Proteome of the 1-week-old mouse intestine (rows 1–400 of 7608)

Intestines were removed from PBS-perfused C57BL/6J pups of both sexes one week after birth, cleared of contents and rinsed, and analysed by label-free data-independent acquisition mass spectrometry. Before weaning, the mouse intestine is specialised for absorbing milk fat and proteins and matures considerably around weaning.

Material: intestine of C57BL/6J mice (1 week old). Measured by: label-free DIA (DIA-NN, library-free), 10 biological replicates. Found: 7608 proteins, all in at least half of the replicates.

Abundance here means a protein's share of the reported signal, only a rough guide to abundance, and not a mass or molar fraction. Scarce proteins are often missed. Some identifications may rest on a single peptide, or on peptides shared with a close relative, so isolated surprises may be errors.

Fatty acid-binding protein, liver (Fabp1): 20000 ppm
Histone H4 (H4c1): 17000 ppm
Histone H2B type 2-B (H2bc18): 15000 ppm
Histone H1.2 (H1-2): 12000 ppm
Fatty acid-binding protein, intestinal (Fabp2): 12000 ppm
Myosin light polypeptide 6 (Myl6): 12000 ppm
Tropomyosin alpha-1 chain (Tpm1): 11000 ppm
Peptidyl-prolyl cis-trans isomerase A (Ppia): 10000 ppm
Actin, cytoplasmic 1 (Actb): 9700 ppm
Histone H1.4 (H1-4): 9000 ppm
Protein disulfide-isomerase (P4hb): 8800 ppm
Myosin regulatory light polypeptide 9 (Myl9): 8700 ppm
Beta-globin (Hbb-bs): 8600 ppm
Keratin, type II cytoskeletal 8 (Krt8): 8200 ppm
Calmodulin-1 (Calm1/Calm2/Calm3): 7600 ppm
Albumin (Alb): 6900 ppm
Histone H2A type 1-B (H2ac4/H2ac6/H2ac7/…): 6400 ppm
Retinol-binding protein 2 (Rbp2): 6100 ppm
Histone H1.5 (H1-5): 5900 ppm
Histone H3.1 (H3c1/H3c2): 5600 ppm
Hemoglobin subunit alpha (Hba): 5400 ppm
Endoplasmic reticulum chaperone BiP (Hspa5): 5300 ppm
Thioredoxin (Txn): 4800 ppm
Keratin, type I cytoskeletal 19 (Krt19): 4500 ppm
Prosaposin (Psap): 4500 ppm
Protein disulfide-isomerase A3 (Pdia3): 4500 ppm
Vimentin (Vim): 4400 ppm
Galectin-2 (Lgals2): 4100 ppm
Cytochrome c oxidase subunit 6B1 (Cox6b1): 4100 ppm
10 kDa heat shock protein, mitochondrial (Hspe1): 4000 ppm
Apolipoprotein A-IV (Apoa4): 3800 ppm
Transgelin (Tagln): 3500 ppm
Galectin-1 (Lgals1): 3400 ppm
Tropomyosin beta chain (Tpm2): 3400 ppm
Acyl-CoA-binding protein (Dbi): 3400 ppm
Cytochrome c oxidase subunit 5A, mitochondrial (Cox5a): 3300 ppm
Ganglioside GM2 activator (Gm2a): 3300 ppm
Superoxide dismutase [Cu-Zn] (Sod1): 3200 ppm
Transgelin-2 (Tagln2): 3200 ppm
Elongation factor 1-alpha 1 (Eef1a1): 3100 ppm
Alpha-actinin-4 (Actn4): 3100 ppm
Cytochrome c oxidase subunit 4 isoform 1, mitochondrial (Cox4i1): 3100 ppm
Heterogeneous nuclear ribonucleoproteins A2/B1 (Hnrnpa2b1): 3000 ppm
Large ribosomal subunit protein P2 (Rplp2): 3000 ppm
14-3-3 protein zeta/delta (Ywhaz): 2800 ppm
Alpha-1-antitrypsin 1-4 (Serpina1d): 2800 ppm
Calreticulin (Calr): 2800 ppm
60 kDa heat shock protein, mitochondrial (Hspd1): 2700 ppm
AHNAK nucleoprotein (desmoyokin) (Ahnak): 2700 ppm
14-3-3 protein epsilon (Ywhae): 2600 ppm
Leucine-rich repeat and transmembrane domain-containing protein 2 (Lrtm2): 2600 ppm
Na(+)/H(+) exchange regulatory cofactor NHE-RF1 (Nherf1): 2500 ppm
Small ribosomal subunit protein eS21 (Rps21): 2500 ppm
Hydroxymethylglutaryl-CoA synthase, mitochondrial (Hmgcs2): 2400 ppm
ATP synthase peripheral stalk subunit d, mitochondrial (Atp5pd): 2300 ppm
ATP synthase F(1) complex catalytic subunit beta, mitochondrial (Atp5f1b): 2200 ppm
Tubulin beta-4B chain (Tubb4b): 2200 ppm
ATPase inhibitor, mitochondrial (Atp5if1): 2200 ppm
Myosin regulatory light chain 12B (Myl12b): 2200 ppm
Proteasome activator complex subunit 1 (Psme1): 2200 ppm
NPC intracellular cholesterol transporter 2 (Npc2): 2200 ppm
Triosephosphate isomerase (Tpi1): 2100 ppm
Serine/arginine-rich splicing factor 2 (Srsf2): 2000 ppm
Small ribosomal subunit protein eS28 (Rps28): 2000 ppm
Small ribosomal subunit protein eS25 (Rps25): 2000 ppm
Myosin-11 (Myh11): 2000 ppm
Nucleoside diphosphate kinase A (Nme1): 1900 ppm
Cofilin-1 (Cfl1): 1900 ppm
Desmin (Des): 1900 ppm
Calponin-1 (Cnn1): 1900 ppm
ATP synthase peripheral stalk subunit F6, mitochondrial (Atp5pf): 1900 ppm
Protein S100-A6 (S100a6): 1900 ppm
Small ribosomal subunit protein eS19 (Rps19): 1800 ppm
Eukaryotic translation initiation factor 5A-1 (Eif5a): 1800 ppm
Ubiquitin-ribosomal protein eS31 fusion protein (Rps27a): 1800 ppm
Heterogeneous nuclear ribonucleoprotein K (Hnrnpk): 1800 ppm
Protein S100-G (S100g): 1800 ppm
Ornithine aminotransferase, mitochondrial (Oat): 1700 ppm
Glutathione S-transferase omega-1 (Gsto1): 1700 ppm
Creatine kinase B-type (Ckb): 1700 ppm
Barrier-to-autointegration factor (Banf1): 1700 ppm
Sterol carrier protein 2 (Scp2): 1700 ppm
UMP-CMP kinase (Cmpk1): 1700 ppm
IgG receptor FcRn large subunit p51 (Fcgrt): 1700 ppm
Isocitrate dehydrogenase [NADP] cytoplasmic (Idh1): 1700 ppm
Serine/arginine-rich splicing factor 3 (Srsf3): 1700 ppm
Cytochrome c oxidase subunit 6C (Cox6c): 1600 ppm
Nucleophosmin (Npm1): 1600 ppm
Tropomyosin 3, related sequence 7 (Tpm3-rs7): 1600 ppm
Sodium/potassium-transporting ATPase subunit beta-1 (Atp1b1): 1600 ppm
High mobility group protein B1 (Hmgb1): 1600 ppm
Cathepsin B (Ctsb): 1600 ppm
Heterogeneous nuclear ribonucleoprotein A/B (Hnrnpab): 1600 ppm
Serpin B6 (Serpinb6): 1500 ppm
Thioredoxin domain-containing protein 17 (Txndc17): 1500 ppm
Endoplasmin (Hsp90b1): 1500 ppm
Heterogeneous nuclear ribonucleoprotein A3 (Hnrnpa3): 1500 ppm
Cytochrome c oxidase subunit 5B, mitochondrial (Cox5b): 1500 ppm
Tropomyosin alpha-4 chain (Tpm4): 1500 ppm
ATP synthase F(1) complex subunit delta, mitochondrial (Atp5f1d): 1500 ppm
Myosin-9 (Myh9): 1400 ppm
Glyceraldehyde-3-phosphate dehydrogenase (Gapdh): 1400 ppm
Heat shock cognate 71 kDa protein (Hspa8): 1400 ppm
ATP synthase F(0) complex subunit e, mitochondrial (Atp5me): 1400 ppm
Cytochrome c oxidase subunit 7A2, mitochondrial (Cox7a2): 1400 ppm
Elongation factor 1-beta (Eef1b): 1400 ppm
Acidic leucine-rich nuclear phosphoprotein 32 family member A (Anp32a): 1400 ppm
Peroxiredoxin-6 (Prdx6): 1400 ppm
Cadherin-17 (Cdh17): 1300 ppm
Perilipin-3 (Plin3): 1300 ppm
Copper transport protein ATOX1 (Atox1): 1300 ppm
Anterior gradient protein 2 homolog (Agr2): 1300 ppm
Tubulin beta-5 chain (Tubb5): 1300 ppm
Small ribosomal subunit protein eS12 (Rps12): 1300 ppm
Cathepsin Z (Ctsz): 1300 ppm
Platelet-activating factor acetylhydrolase IB subunit alpha1 (Pafah1b3): 1300 ppm
Galectin-4 (Lgals4): 1300 ppm
High mobility group protein B2 (Hmgb2): 1300 ppm
Peroxiredoxin-1 (Prdx1): 1300 ppm
Nucleolin (Ncl): 1300 ppm
Ciliary rootlet coiled-coil protein 2 (Crocc2): 1300 ppm
ADP/ATP translocase 2 (Slc25a5): 1200 ppm
Collagen alpha-2(I) chain (Col1a2): 1200 ppm
14-3-3 protein eta (Ywhah): 1200 ppm
Small ribosomal subunit protein uS10 (Rps20): 1200 ppm
Actin, gamma-enteric smooth muscle (Actg2): 1200 ppm
Tubulin alpha-1A chain (Tuba1a): 1200 ppm
Heterogeneous nuclear ribonucleoprotein F (Hnrnpf): 1200 ppm
Cytochrome b-c1 complex subunit 7 (Uqcrb): 1200 ppm
Apolipoprotein A-I (Apoa1): 1200 ppm
Acidic leucine-rich nuclear phosphoprotein 32 family member B (Anp32b): 1200 ppm
Fc fragment of IgG-binding protein (Fcgbp): 1200 ppm
Clathrin light chain A (Clta): 1200 ppm
Fructose-bisphosphate aldolase B (Aldob): 1100 ppm
Serine/arginine-rich splicing factor 1 (Srsf1): 1100 ppm
Apoptosis-associated speck-like protein containing a CARD (Pycard): 1100 ppm
Leucine-rich repeat-containing protein 59 (Lrrc59): 1100 ppm
Prostaglandin E synthase 3 (Ptges3): 1100 ppm
Adenosine 5'-monophosphoramidase HINT1 (Hint1): 1100 ppm
Leukocyte elastase inhibitor A (Serpinb1a): 1100 ppm
Stress-70 protein, mitochondrial (Hspa9): 1100 ppm
Mucin-13 (Muc13): 1100 ppm
Colipase (Clps): 1100 ppm
Microsomal triglyceride transfer protein large subunit (Mttp): 1100 ppm
Tubulin alpha-4A chain (Tuba4a): 1100 ppm
Protein disulfide-isomerase A6 (Pdia6): 1100 ppm
Creatine kinase U-type, mitochondrial (Ckmt1): 1100 ppm
Deoxynucleotidyltransferase terminal-interacting protein 2 (Dnttip2): 1100 ppm
Cytochrome c, somatic (Cycs): 1100 ppm
Cytochrome c oxidase subunit NDUFA4 (Ndufa4): 1100 ppm
Heterogeneous nuclear ribonucleoprotein D0 (Hnrnpd): 1100 ppm
L-lactate dehydrogenase A chain (Ldha): 1000 ppm
Adenylate kinase 2, mitochondrial (Ak2): 1000 ppm
Elongation factor 1-delta (Eef1d): 1000 ppm
3-ketoacyl-CoA thiolase, mitochondrial (Acaa2): 1000 ppm
Histone H1.0 (H1-0): 1000 ppm
Membrane-associated progesterone receptor component 2 (Pgrmc2): 990 ppm
ATP synthase F(1) complex subunit alpha, mitochondrial (Atp5f1a): 990 ppm
Chloride intracellular channel protein 1 (Clic1): 980 ppm
Alpha-N-acetylgalactosaminidase (Naga): 980 ppm
Cytochrome b5 type B (Cyb5b): 980 ppm
Collagen alpha-1(I) chain (Col1a1): 970 ppm
N-acetylneuraminate lyase (Npl): 970 ppm
Poly(rC)-binding protein 1 (Pcbp1): 960 ppm
Macrophage migration inhibitory factor (Mif): 960 ppm
Annexin A5 (Anxa5): 960 ppm
Transforming protein RhoA (Rhoa): 950 ppm
Heat shock protein HSP 90-beta (Hsp90ab1): 940 ppm
Carbonyl reductase [NADPH] 1 (Cbr1): 940 ppm
Transthyretin (Ttr): 920 ppm
Malate dehydrogenase, mitochondrial (Mdh2): 920 ppm
Tumor protein D52 (Tpd52): 910 ppm
Malate dehydrogenase, cytoplasmic (Mdh1): 910 ppm
Sodium/potassium-transporting ATPase subunit alpha-1 (Atp1a1): 900 ppm
Calumenin (Calu): 900 ppm
Beta-2-microglobulin (B2m): 890 ppm
Actin-related protein 2/3 complex subunit 5 (Arpc5): 890 ppm
Ubiquitin-conjugating enzyme E2 variant 2 (Ube2v2): 890 ppm
Histone H2A.Z (H2az1/H2az2): 880 ppm
Translocon-associated protein subunit alpha (Ssr1): 880 ppm
Peroxiredoxin-5, mitochondrial (Prdx5): 880 ppm
Prothymosin alpha (Ptma): 860 ppm
Cytochrome b-c1 complex subunit 6, mitochondrial (Uqcrh): 850 ppm
LIM and SH3 domain protein 1 (Lasp1): 850 ppm
Sorcin (Sri): 840 ppm
RNA-binding protein 3 (Rbm3): 840 ppm
Costars family protein ABRACL (Abracl): 840 ppm
Filamin-A (Flna): 830 ppm
Glucosidase 2 subunit beta (Prkcsh): 810 ppm
Integrin beta-1 (Itgb1): 810 ppm
RNA-binding protein FUS (Fus): 800 ppm
Caldesmon 1 (Cald1): 800 ppm
Lumican (Lum): 790 ppm
Calnexin (Canx): 790 ppm
Ras-related protein Rab-11B (Rab11b): 780 ppm
TFG protein (Tfg): 770 ppm
14-3-3 protein theta (Ywhaq): 760 ppm
Serine protease inhibitor Kazal-type 1 (Spink1): 760 ppm
Phosphatidylethanolamine-binding protein 1 (Pebp1): 750 ppm
Parkinson disease protein 7 homolog (Park7): 740 ppm
Profilin-1 (Pfn1): 740 ppm
Small ribosomal subunit protein uS2 (Rpsa): 730 ppm
Lysosome-associated membrane glycoprotein 2 (Lamp2): 730 ppm
Tubulin-specific chaperone A (Tbca): 730 ppm
Cytochrome c oxidase subunit 2 (Mtco2): 730 ppm
Prelamin-A/C (Lmna): 720 ppm
Translationally-controlled tumor protein (Tpt1): 710 ppm
NADH dehydrogenase [ubiquinone] iron-sulfur protein 8, mitochondrial (Ndufs8): 710 ppm
Cytochrome b5 (Cyb5a): 710 ppm
Large ribosomal subunit protein eL22 (Rpl22): 690 ppm
Folate receptor alpha (Folr1): 690 ppm
Catenin alpha-1 (Ctnna1): 680 ppm
Serine/arginine-rich splicing factor 7 (Srsf7): 680 ppm
Keratin, type I cytoskeletal 18 (Krt18): 680 ppm
Alpha-defensin 23 (Defa23): 680 ppm
Spectrin alpha chain, non-erythrocytic 1 (Sptan1): 680 ppm
Parathymosin (Ptms): 670 ppm
PC4 and SFRS1-interacting protein (Psip1): 670 ppm
Platelet-activating factor acetylhydrolase IB subunit alpha2 (Pafah1b2): 670 ppm
Vinculin (Vcl): 670 ppm
Serine/arginine-rich splicing factor 6 (Srsf6): 670 ppm
Lactoylglutathione lyase (Glo1): 660 ppm
Plastin-1 (Pls1): 660 ppm
Alpha-enolase (Eno1): 650 ppm
Cysteine-rich protein 1 (Crip1): 650 ppm
Membrane-associated progesterone receptor component 1 (Pgrmc1): 640 ppm
Succinate dehydrogenase [ubiquinone] iron-sulfur subunit, mitochondrial (Sdhb): 640 ppm
Heterogeneous nuclear ribonucleoprotein M (Hnrnpm): 630 ppm
Gamma-interferon-inducible lysosomal thiol reductase (Ifi30): 630 ppm
Protein SET (Set): 630 ppm
Ubiquitin-conjugating enzyme E2 N (Ube2n): 630 ppm
14-3-3 protein beta/alpha (Ywhab): 620 ppm
Small ubiquitin-related modifier 2 (Sumo2): 620 ppm
Tropomyosin alpha-3 chain (Tpm3): 620 ppm
Alpha-1-antitrypsin 1-3 (Serpina1c): 610 ppm
Proteasome activator complex subunit 2 (Psme2): 610 ppm
Plastin-2 (Lcp1): 610 ppm
Sorting nexin-3 (Snx3): 610 ppm
Aldehyde dehydrogenase X, mitochondrial (Aldh1b1): 600 ppm
Src substrate cortactin (Cttn): 600 ppm
Annexin A4 (Anxa4): 600 ppm
Far upstream element-binding protein 2 (Khsrp): 600 ppm
Small ribosomal subunit protein uS7 (Rps5): 590 ppm
ATP synthase peripheral stalk subunit OSCP, mitochondrial (Atp5po): 580 ppm
Coactosin-like protein (Cotl1): 580 ppm
S-phase kinase-associated protein 1 (Skp1): 580 ppm
Mitochondrial import inner membrane translocase subunit Tim13 (Timm13): 580 ppm
Chymotrypsinogen B (Ctrb1): 570 ppm
Deubiquitinase MYSM1 (Mysm1): 570 ppm, seen in 6 of 10
Ribosome-binding protein 1 (Rrbp1): 570 ppm
Hydroxyacyl-coenzyme A dehydrogenase, mitochondrial (Hadh): 560 ppm
Myosin-4 (Myh4): 560 ppm, seen in 7 of 10
Immunoglobulin kappa variable 17-127 (Igkv17-121): 560 ppm
Villin-1 (Vil1): 560 ppm
Peptidyl-prolyl cis-trans isomerase FKBP1A (Fkbp1a): 550 ppm
Epithelial cell adhesion molecule (Epcam): 550 ppm
Stress-induced-phosphoprotein 1 (Stip1): 550 ppm
Ran-specific GTPase-activating protein (Ranbp1): 550 ppm
Dynactin subunit 2 (Dctn2): 550 ppm
Carbamoyl-phosphate synthase [ammonia], mitochondrial (Cps1): 540 ppm
Aminopeptidase N (Anpep): 540 ppm
NADH dehydrogenase [ubiquinone] 1 beta subcomplex subunit 8, mitochondrial (Ndufb8): 540 ppm
Protein transport protein Sec61 subunit beta (Sec61b): 540 ppm
Mucin-2 (Muc2): 530 ppm
Epidermal growth factor receptor kinase substrate 8-like protein 2 (Eps8l2): 530 ppm
Nucleoside diphosphate kinase B (Nme2): 530 ppm
Protein S100-A11 (S100a11): 530 ppm
NADH dehydrogenase [ubiquinone] 1 beta subcomplex subunit 1 (Ndufb1): 530 ppm
Lamina-associated polypeptide 2, isoforms alpha/zeta (Tmpo): 520 ppm
Isocitrate dehydrogenase [NAD] subunit alpha, mitochondrial (Idh3a): 520 ppm
SH3 domain-binding glutamic acid-rich-like protein 3 (Sh3bgrl3): 520 ppm
NADH dehydrogenase [ubiquinone] 1 beta subcomplex subunit 10 (Ndufb10): 520 ppm
Adapter Sh3bgrl (Sh3bgrl): 510 ppm
Caveolae-associated protein 1 (Cavin1): 510 ppm
Phosphoglycerate kinase 1 (Pgk1): 510 ppm
Serotransferrin (Tf): 510 ppm
Hsc70-interacting protein (St13): 510 ppm
Large ribosomal subunit protein uL11 (Rpl12): 500 ppm
Melanotransferrin (Meltf): 500 ppm
Elongation factor 2 (Eef2): 500 ppm
Ezrin (Ezr): 500 ppm
Eukaryotic translation initiation factor 4H (Eif4h): 500 ppm
RNA-binding protein EWS (Ewsr1): 500 ppm
PDZ and LIM domain protein 1 (Pdlim1): 500 ppm
Thioredoxin domain-containing protein 5 (Txndc5): 500 ppm
Histone-binding protein RBBP7 (Rbbp7): 500 ppm
Guanine nucleotide-binding protein G(I)/G(S)/G(O) subunit gamma-12 (Gng12): 490 ppm
Solute carrier family 25 member 3 (Slc25a3): 490 ppm
SERPINE1 mRNA-binding protein 1 (Serbp1): 480 ppm
Cell surface A33 antigen (Gpa33): 480 ppm
Legumain (Lgmn): 480 ppm
Basigin (Bsg): 480 ppm
Lamin-B1 (Lmnb1): 480 ppm
Long-chain-fatty-acid--CoA ligase 5 (Acsl5): 480 ppm
Myosin light chain kinase, smooth muscle (Mylk): 480 ppm
Cytochrome b-c1 complex subunit 9 (Uqcr10): 470 ppm
Cadherin-1 (Cdh1): 470 ppm
Thioredoxin domain-containing protein 12 (Txndc12): 470 ppm
Interferon alpha-inducible protein 27-like protein 2B (Ifi27l2b): 460 ppm
Tubulin beta-6 chain (Tubb6): 460 ppm
Cystatin-B (Cstb): 460 ppm
Heterogeneous nuclear ribonucleoprotein H (Hnrnph1): 460 ppm
V-type proton ATPase subunit E 1 (Atp6v1e1): 460 ppm
Long-chain specific acyl-CoA dehydrogenase, mitochondrial (Acadl): 460 ppm
Endoplasmic reticulum resident protein 29 (Erp29): 460 ppm
Stathmin (Stmn1): 460 ppm
KH domain-containing, RNA-binding, signal transduction-associated protein 1 (Khdrbs1): 460 ppm
Dihydrolipoyllysine-residue succinyltransferase component of 2-oxoglutarate dehydrogenase complex, mitochondrial (Dlst): 450 ppm
Ubiquitin-conjugating enzyme E2 L3 (Ube2l3): 450 ppm
Pterin-4-alpha-carbinolamine dehydratase (Pcbd1): 450 ppm
Vesicle-associated membrane protein-associated protein A (Vapa): 450 ppm
Neprilysin (Mme): 450 ppm
Nucleobindin-1 (Nucb1): 450 ppm
Keratin, type II cytoskeletal 7 (Krt7): 440 ppm
Splicing factor, proline- and glutamine-rich (Sfpq): 440 ppm
Alpha-actinin-1 (Actn1): 440 ppm
Glutathione S-transferase P 1 (Gstp1): 440 ppm
Cytochrome c oxidase subunit 7C, mitochondrial (Cox7c): 440 ppm
Clathrin interactor 1 (Clint1): 440 ppm
Charged multivesicular body protein 4b (Chmp4b): 440 ppm
Eukaryotic initiation factor 4A-I (Eif4a1): 440 ppm
Alpha-fetoprotein (Afp): 440 ppm
Alpha-1-antitrypsin 1-2 (Serpina1b): 440 ppm
Annexin A13 (Anxa13): 440 ppm
Cytochrome c1, heme protein, mitochondrial (Cyc1): 440 ppm
Small ribosomal subunit protein eS10 (Rps10): 430 ppm
Small ribosomal subunit protein uS13 (Rps18): 430 ppm
Small ribosomal subunit protein eS17 (Rps17): 430 ppm
Reticulocalbin-3 (Rcn3): 430 ppm
Moesin (Msn): 430 ppm
Destrin (Dstn): 430 ppm
Rho GDP-dissociation inhibitor 1 (Arhgdia): 420 ppm
Cytosolic non-specific dipeptidase (Cndp2): 420 ppm
Poly(rC)-binding protein 2 (Pcbp2): 420 ppm
Peptidyl-prolyl cis-trans isomerase B (Ppib): 420 ppm
ATP synthase F(0) complex subunit f, mitochondrial (Atp5mf): 420 ppm
Large ribosomal subunit protein bL12m (Mrpl12): 420 ppm
UBX domain-containing protein 1 (Ubxn1): 420 ppm
Lysosomal protective protein (Ctsa): 420 ppm
Whey acidic protein (Wap): 410 ppm
Peptidyl-prolyl cis-trans isomerase FKBP3 (Fkbp3): 410 ppm
Protein canopy homolog 2 (Cnpy2): 410 ppm
Cadherin-related family member 2 (Cdhr2): 410 ppm
Pyridoxine-5'-phosphate oxidase (Pnpo): 410 ppm
ATP synthase F(0) complex subunit k, mitochondrial (Atp5mk): 400 ppm
NADH dehydrogenase [ubiquinone] iron-sulfur protein 4, mitochondrial (Ndufs4): 400 ppm
Apoptotic chromatin condensation inducer in the nucleus (Acin1): 400 ppm
Myosin-14 (Myh14): 400 ppm
Mitochondrial import inner membrane translocase subunit Tim8 A (Timm8a1): 390 ppm
Transaldolase (Taldo1): 390 ppm
D-beta-hydroxybutyrate dehydrogenase, mitochondrial (Bdh1): 390 ppm
EF-hand domain-containing protein D2 (Efhd2): 390 ppm
Amino acid transporter heavy chain SLC3A2 (Slc3a2): 390 ppm
Large ribosomal subunit protein eL29 (Rpl29): 390 ppm
Serine/arginine-rich splicing factor 5 (Srsf5): 390 ppm
Fatty acid-binding protein 5 (Fabp5): 380 ppm
Ras GTPase-activating protein-binding protein 1 (G3bp1): 380 ppm
Mucin-6 (Muc6): 380 ppm
UV excision repair protein RAD23 homolog B (Rad23b): 380 ppm
LIM domain and actin-binding protein 1 (Lima1): 380 ppm
Sorting nexin-1 (Snx1): 370 ppm
Eukaryotic translation initiation factor 4B (Eif4b): 370 ppm
Annexin A2 (Anxa2): 370 ppm
Splicing factor 3B subunit 2 (Sf3b2): 370 ppm
Small ribosomal subunit protein eS1 (Rps3a): 370 ppm
NADH dehydrogenase [ubiquinone] flavoprotein 2, mitochondrial (Ndufv2): 370 ppm
Cytochrome b-c1 complex subunit Rieske, mitochondrial (Uqcrfs1): 370 ppm
Ubiquitin carboxyl-terminal hydrolase isozyme L1 (Uchl1): 370 ppm
Nucleosome assembly protein 1-like 4 (Nap1l4): 370 ppm
Clathrin light chain B (Cltb): 360 ppm
Peroxiredoxin-2 (Prdx2): 360 ppm
Neuroplastin (Nptn): 360 ppm
Glutaredoxin-1 (Glrx): 360 ppm
Coiled-coil-helix-coiled-coil-helix domain-containing protein 2 (Chchd2): 360 ppm
Enhancer of rudimentary homolog (Erh): 360 ppm
Endophilin-A2 (Sh3gl1): 360 ppm
Transketolase (Tkt): 360 ppm
Endoplasmic reticulum resident protein 44 (Erp44): 360 ppm
Complement component 1 Q subcomponent-binding protein, mitochondrial (C1qbp): 360 ppm
THO complex subunit 4 (Alyref): 350 ppm
Protein S100-A10 (S100a10): 350 ppm
MICOS complex subunit Mic19 (Chchd3): 350 ppm
Cathepsin D (Ctsd): 350 ppm
RNA-binding protein with serine-rich domain 1 (Rnps1): 350 ppm
Electron transfer flavoprotein subunit alpha, mitochondrial (Etfa): 350 ppm
14-3-3 protein sigma (Sfn): 350 ppm
Heterogeneous nuclear ribonucleoprotein A1 (Hnrnpa1): 350 ppm
NADH dehydrogenase [ubiquinone] 1 alpha subcomplex subunit 7 (Ndufa7): 350 ppm
Vesicle-associated membrane protein 3 (Vamp3): 350 ppm
Tropomodulin-3 (Tmod3): 340 ppm
NADH dehydrogenase [ubiquinone] flavoprotein 3, mitochondrial (Ndufv3): 340 ppm
High mobility group protein B3 (Hmgb3): 340 ppm
Acyl carrier protein, mitochondrial (Ndufab1): 340 ppm
Heterogeneous nuclear ribonucleoprotein U (Hnrnpu): 340 ppm
Decorin (Dcn): 340 ppm
Trifunctional enzyme subunit beta, mitochondrial (Hadhb): 340 ppm
TBC1 domain family member 8B (Tbc1d8b): 340 ppm
Lysosome-associated membrane glycoprotein 1 (Lamp1): 340 ppm
Ubiquitin-like protein NEDD8 (Nedd8): 340 ppm
PDZ and LIM domain protein 3 (Pdlim3): 340 ppm

Enterocyte proteins for dietary lipid and retinol uptake stand out, including liver- and intestinal-type fatty acid-binding proteins (Fabp1, Fabp2), cellular retinol-binding protein 2 (Rbp2) and apolipoprotein A-IV. Keratins 8 and 19 mark the simple epithelium, and smooth-muscle proteins such as Myl9, transgelin and tropomyosins come from the gut wall.